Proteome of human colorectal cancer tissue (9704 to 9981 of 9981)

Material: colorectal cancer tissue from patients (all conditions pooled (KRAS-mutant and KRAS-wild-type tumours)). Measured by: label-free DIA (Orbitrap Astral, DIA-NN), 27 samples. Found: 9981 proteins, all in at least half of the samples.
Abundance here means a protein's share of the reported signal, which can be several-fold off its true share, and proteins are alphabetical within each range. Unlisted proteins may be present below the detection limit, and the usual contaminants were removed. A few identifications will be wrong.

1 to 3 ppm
ABCA2 (ATP-binding cassette sub-family A member 2); ACTN3 (Alpha-actinin-3); ACVR2A (Activin receptor type-2A); AMD1 (S-adenosylmethionine decarboxylase proenzyme); AMN (Protein amnionless); ANGPTL4 (Angiopoietin-related protein 4); ASPHD2 (Aspartate beta-hydroxylase domain-containing protein 2); ATXN7L3 (Ataxin-7-like protein 3); BNIP5 (Protein BNIP5); CACNB3 (Voltage-dependent L-type calcium channel subunit beta-3); CAPN13 (Calpain-13); CARTPT (Cocaine- and amphetamine-regulated transcript protein); CCSER2 (Serine-rich coiled-coil domain-containing protein 2); CDCA2 (Cell division cycle-associated protein 2).
CENPK (Centromere protein K); CENPM (Centromere protein M); DEPDC7 (DEP domain-containing protein 7); DSE (Dermatan-sulfate epimerase); DYNC2I1 (Cytoplasmic dynein 2 intermediate chain 1); EDEM1 (ER degradation-enhancing alpha-mannosidase-like protein 1); EPM2A (Laforin); ERN1 (Serine/threonine-protein kinase/endoribonuclease IRE1); FAM118A (Protein FAM118A); FAM193A (Family with sequence similarity 193 member A); FBXW8 (F-box/WD repeat-containing protein 8); FGD1 (FYVE, RhoGEF and PH domain-containing protein 1); FGFR4 (Fibroblast growth factor receptor 4); FUT2 (Galactoside alpha-(1,2)-fucosyltransferase 2).
GK5 (Glycerol kinase 5); GNG8 (Guanine nucleotide-binding protein G(I)/G(S)/G(O) subunit gamma-8); GP1BB (Platelet glycoprotein Ib beta chain); GXYLT2 (Glucoside xylosyltransferase 2); GZMK (Granzyme K); HBP1 (HMG box-containing protein 1); HDAC11 (Histone deacetylase 11); HS6ST2 (Heparan-sulfate 6-O-sulfotransferase 2); IFNAR1 (Interferon alpha/beta receptor 1); IL4R (Interleukin-4 receptor subunit alpha); KBTBD6 (Kelch repeat and BTB domain-containing protein 6); KDM5B (Lysine-specific demethylase 5B); KIF21B (Kinesin-like protein KIF21B); KLHL7 (Kelch-like protein 7).
KLK11 (Kallikrein-11); LCN15 (Lipocalin-15); LILRA6 (Leukocyte immunoglobulin-like receptor subfamily A member 6); LNX1 (E3 ubiquitin-protein ligase LNX); LRCH2 (Leucine-rich repeat and calponin homology domain-containing protein 2); MAPK12 (Mitogen-activated protein kinase 12); MCRS1 (Microspherule protein 1); MID1IP1 (Mid1-interacting protein 1); MINDY4 (Probable ubiquitin carboxyl-terminal hydrolase MINDY-4); MMACHC (Cyanocobalamin reductase / alkylcobalamin dealkylase); MYO9A (Unconventional myosin-IXa); NEIL2 (Endonuclease 8-like 2); NUDT7 (Peroxisomal coenzyme A diphosphatase NUDT7); NYNRIN (Protein NYNRIN).
PDE1C (Dual specificity calcium/calmodulin-dependent 3',5'-cyclic nucleotide phosphodiesterase 1C); PDGFRL (Platelet-derived growth factor receptor-like protein); PLEKHA4 (Pleckstrin homology domain-containing family A member 4); PTPN14 (Tyrosine-protein phosphatase non-receptor type 14); PTPN22 (Tyrosine-protein phosphatase non-receptor type 22); PWWP3A (PWWP domain-containing DNA repair factor 3A); RAB3C (Ras-related protein Rab-3C); RAB7B (Ras-related protein Rab-7b); RASSF4 (Ras association domain-containing protein 4); RBBP8NL (RBBP8 N-terminal-like protein); SATB1 (DNA-binding protein SATB1); SAV1 (Protein salvador homolog 1); SCUBE1 (Signal peptide, CUB and EGF-like domain-containing protein 1); SHPRH (E3 ubiquitin-protein ligase SHPRH).
SIRPG (Signal-regulatory protein gamma); SIRT7 (NAD-dependent protein deacetylase sirtuin-7); SLC22A23 (Solute carrier family 22 member 23); SMIM19 (Small integral membrane protein 19); SNAP25 (Synaptosomal-associated protein 25); SNX25 (Sorting nexin-25); SP140L (Nuclear body protein SP140-like protein); SPAG5 (Sperm-associated antigen 5); STAP1 (Signal-transducing adaptor protein 1); STX1A (Syntaxin-1A); SUV39H1 (Histone-lysine N-methyltransferase SUV39H1); SUV39H2 (Histone-lysine N-methyltransferase SUV39H2); SYT13 (Synaptotagmin-13); TCF7 (Transcription factor 7).
TCN2 (Transcobalamin-2); TLCD3A (TLC domain-containing protein 3A); TMEM106A (Transmembrane protein 106A); TMEM242 (Transmembrane protein 242); TMEM35B (Transmembrane protein 35B); TMTC2 (Protein O-mannosyl-transferase TMTC2); TNFRSF10B (Tumor necrosis factor receptor superfamily member 10B); TNK2 (Activated CDC42 kinase 1); TNRC6A (Trinucleotide repeat-containing gene 6A protein); TRDMT1 (tRNA (cytosine(38)-C(5))-methyltransferase); TRIM68 (E3 ubiquitin-protein ligase TRIM68); TTMP (TPA-induced transmembrane protein); USP18 (Ubl carboxyl-terminal hydrolase 18); ZCCHC10 (Zinc finger CCHC domain-containing protein 10).
ZDHHC18 (Palmitoyltransferase ZDHHC18); ZKSCAN8 (Zinc finger protein with KRAB and SCAN domains 8); ZNF324 (Zinc finger protein 324A); ZNF460 (Zinc finger protein 460).

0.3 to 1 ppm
AADAT (Kynurenine/alpha-aminoadipate aminotransferase, mitochondrial); ABHD17A (Alpha/beta hydrolase domain-containing protein 17A); ACAD11 (Acyl-CoA dehydrogenase family member 11); ACHE (Acetylcholinesterase); ADAM19 (Disintegrin and metalloproteinase domain-containing protein 19); ADAM22 (Disintegrin and metalloproteinase domain-containing protein 22); ADAMTS2 (A disintegrin and metalloproteinase with thrombospondin motifs 2); ADAMTSL5 (ADAMTS-like protein 5); AK5 (Adenylate kinase isoenzyme 5); ALS2CL (ALS2 C-terminal-like protein).
AMIGO2 (Amphoterin-induced protein 2); AMOTL2 (Angiomotin-like protein 2); AMPD1 (AMP deaminase 1); ANAPC11 (Anaphase-promoting complex subunit 11); ANOS1 (Anosmin-1); AREL1 (Apoptosis-resistant E3 ubiquitin protein ligase 1); ARHGEF35 (Rho guanine nucleotide exchange factor 35); ARV1 (Protein ARV1); ASH1L (Histone-lysine N-methyltransferase ASH1L); ASPG (60 kDa lysophospholipase).
ATF6 (Cyclic AMP-dependent transcription factor ATF-6 alpha); AUTS2 (Autism susceptibility gene 2 protein); BBS9 (Protein PTHB1); BMPR1A (Bone morphogenetic protein receptor type-1A); BMX (Cytoplasmic tyrosine-protein kinase BMX); BTN3A1 (Butyrophilin subfamily 3 member A1); C1orf174 (UPF0688 protein C1orf174); C3orf33 (Protein C3orf33); C9orf40 (Uncharacterized protein C9orf40); CCDC120 (Coiled-coil domain-containing protein 120).
CCDC82 (Coiled-coil domain-containing protein 82); CCL19 (C-C motif chemokine 19); CCN4 (CCN family member 4); CCNB2 (G2/mitotic-specific cyclin-B2); CCND2 (G1/S-specific cyclin-D2); CCT6B (T-complex protein 1 subunit zeta-2); CD28 (T-cell-specific surface glycoprotein CD28); CEND1 (Cell cycle exit and neuronal differentiation protein 1); CEP112 (Centrosomal protein of 112 kDa); CEP128 (Centrosomal protein of 128 kDa).
CEP89 (Centrosomal protein of 89 kDa); CHRM3 (Muscarinic acetylcholine receptor M3); CLEC5A (C-type lectin domain family 5 member A); COLEC11 (Collectin-11); CSF2RA (Granulocyte-macrophage colony-stimulating factor receptor subunit alpha); CTF1 (Cardiotrophin-1); CXCL16 (C-X-C motif chemokine 16); CXCL3 (C-X-C motif chemokine 3); CXCL9 (C-X-C motif chemokine 9); DCAF4 (DDB1- and CUL4-associated factor 4).
DCLK2 (Serine/threonine-protein kinase DCLK2); DENND5B (DENN domain-containing protein 5B); DNASE1 (Deoxyribonuclease-1); DPF3 (Zinc finger protein DPF3); DROSHA (Ribonuclease 3); DUSP6 (Dual specificity protein phosphatase 6); DYNC2LI1 (Cytoplasmic dynein 2 light intermediate chain 1); E2F6 (Transcription factor E2F6); EPHA7 (Ephrin type-A receptor 7); FAM151B (Protein FAM151B).
FANCA (Fanconi anemia group A protein); FGFR2 (Fibroblast growth factor receptor 2); FOXF1 (Forkhead box protein F1); FRAS1 (Extracellular matrix organizing protein FRAS1); FRMD4A (FERM domain-containing protein 4A); FSTL3 (Follistatin-related protein 3); GAS1 (Growth arrest-specific protein 1); GAS2 (Growth arrest-specific protein 2); GNG4 (Guanine nucleotide-binding protein G(I)/G(S)/G(O) subunit gamma-4); GPRIN1 (G protein-regulated inducer of neurite outgrowth 1).
GTDC1 (tRNA-queuosine alpha-mannosyltransferase); GZF1 (GDNF-inducible zinc finger protein 1); GZMB (Granzyme B); HEMK1 (MTRF1L release factor glutamine methyltransferase); HSF4 (Heat shock factor protein 4); HYKK (Hydroxylysine kinase); IRF7 (Interferon regulatory factor 7); JSRP1 (Junctional sarcoplasmic reticulum protein 1); KCNMB1 (Calcium-activated potassium channel subunit beta-1); KDELR2 (ER lumen protein-retaining receptor 2).
KDM4B (Lysine-specific demethylase 4B); KLHL21 (Kelch-like protein 21); KLHL24 (Kelch-like protein 24); KLHL5 (Kelch-like protein 5); KMT2E (Inactive histone-lysine N-methyltransferase 2E); KPNA5 (Importin subunit alpha-6); LIPG (Endothelial lipase); LRP6 (Low-density lipoprotein receptor-related protein 6); LRR1 (Leucine-rich repeat protein 1); LYNX1 (Ly-6/neurotoxin-like protein 1).
LZTS3 (Leucine zipper putative tumor suppressor 3); MARK1 (Serine/threonine-protein kinase MARK1); MNX1 (Motor neuron and pancreas homeobox protein 1); MPP2 (MAGUK p55 subfamily member 2); MPV17L2 (Mpv17-like protein 2); MRNIP (MRN complex-interacting protein); MSI1 (RNA-binding protein Musashi homolog 1); MSL3 (MSL complex subunit 3); MTHFD2L (Bifunctional methylenetetrahydrofolate dehydrogenase/cyclohydrolase 2, mitochondrial); N4BP2 (NEDD4-binding protein 2).
NAT9 (Alpha/beta-tubulin-N-acetyltransferase 9); NCKAP5L (Nck-associated protein 5-like); NDFIP1 (NEDD4 family-interacting protein 1); NDN (Necdin); NOXA1 (NADPH oxidase activator 1); NPR3 (Atrial natriuretic peptide receptor 3); OBSCN (Obscurin); OGG1 (N-glycosylase/DNA lyase); OSBPL6 (Oxysterol-binding protein-related protein 6); OSCAR (Osteoclast-associated immunoglobulin-like receptor).
PALM3 (Paralemmin-3); PAOX (Peroxisomal N(1)-acetyl-spermine/spermidine oxidase); PCDH20 (Protocadherin-20); PIGA (Phosphatidylinositol N-acetylglucosaminyltransferase subunit A); PIGQ (Phosphatidylinositol glycan anchor biosynthesis class Q); PITPNM3 (Membrane-associated phosphatidylinositol transfer protein 3); PLEKHG4 (Puratrophin-1); POC5 (Centrosomal protein POC5); POLK (DNA polymerase kappa); POLM (DNA-directed DNA/RNA polymerase mu).
PPARG (Peroxisome proliferator-activated receptor gamma); PPP1R16B (Protein phosphatase 1 regulatory inhibitor subunit 16B); PPP2R3C (Serine/threonine-protein phosphatase 2A regulatory subunit B'' subunit gamma); PRF1 (Perforin-1); PRKN (E3 ubiquitin-protein ligase parkin); PROSER3 (Proline and serine-rich protein 3); PTPRB (Receptor-type tyrosine-protein phosphatase beta); PTPRH (Receptor-type tyrosine-protein phosphatase H); RAB11FIP2 (Rab11 family-interacting protein 2); RAB38 (Ras-related protein Rab-38).
RAD51B (DNA repair protein RAD51 homolog 2); RBM18 (Probable RNA-binding protein 18); RECQL4 (ATP-dependent DNA helicase Q4); REM1 (GTP-binding protein REM 1); RNFT1 (E3 ubiquitin-protein ligase RNFT1); RUBCNL (Protein associated with UVRAG as autophagy enhancer); S100A1 (Protein S100-A1); SEMA3F (Semaphorin-3F); SH2B2 (SH2B adapter protein 2); SH3RF3 (E3 ubiquitin-protein ligase SH3RF3).
SIGLEC8 (Sialic acid-binding Ig-like lectin 8); SKIL (Ski-like protein); SLC13A2 (Solute carrier family 13 member 2); SLC25A21 (Mitochondrial 2-oxodicarboxylate carrier); SLC25A30 (Kidney mitochondrial carrier protein 1); SNAP91 (Clathrin coat assembly protein AP180); SOWAHD (Ankyrin repeat domain-containing protein SOWAHD); SPRY2 (Protein sprouty homolog 2); SSBP3 (Single-stranded DNA-binding protein 3); SSX2IP (Afadin- and alpha-actinin-binding protein).
STK32C (Serine/threonine-protein kinase 32C); SUCO (SUN domain-containing ossification factor); TBRG1 (Transforming growth factor beta regulator 1); TCHP (Trichoplein keratin filament-binding protein); TDRP (Testis development-related protein); TEAD4 (Transcriptional enhancer factor TEF-3); TESK2 (Dual specificity testis-specific protein kinase 2); TINF2 (TERF1-interacting nuclear factor 2); TNFRSF21 (Tumor necrosis factor receptor superfamily member 21); TRIM8 (E3 ubiquitin-protein ligase TRIM8).
TSPAN2 (Tetraspanin-2); UBE3D (E3 ubiquitin-protein ligase E3D); USP1 (Ubiquitin carboxyl-terminal hydrolase 1); UTY (Histone demethylase UTY); VANGL2 (Vang-like protein 2); VPS9D1 (VPS9 domain-containing protein 1); ZBTB3 (Zinc finger and BTB domain-containing protein 3); ZBTB43 (Zinc finger and BTB domain-containing protein 43); ZNF362 (Zinc finger protein 362); ZNF462 (Zinc finger protein 462).
ZNF503 (Zinc finger protein 503); ZNF532 (Zinc finger protein 532); ZNF691 (Zinc finger protein 691); ZNF845 (Zinc finger protein 845).

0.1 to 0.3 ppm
DDX11 (ATP-dependent DNA helicase DDX11); SPRY1 (Protein sprouty homolog 1).